**Cricetulus griseus H671_1g3186, Pre-mRNA-splicing factor SPF27 [G3HQH4]**

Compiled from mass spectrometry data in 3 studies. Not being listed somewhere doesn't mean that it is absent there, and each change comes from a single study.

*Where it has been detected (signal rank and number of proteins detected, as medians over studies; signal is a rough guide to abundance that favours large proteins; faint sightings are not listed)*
* CHO-K1GS cells — #980 of 4700 (1 study)
* CHO-K1 cells — #2100 of 5000 (2 studies, 1700 to 2500)

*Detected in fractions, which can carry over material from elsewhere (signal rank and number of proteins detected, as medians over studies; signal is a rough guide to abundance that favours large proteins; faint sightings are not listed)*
* CHO cells, subcellular fractions pooled — #1000 of 4600 (1 study)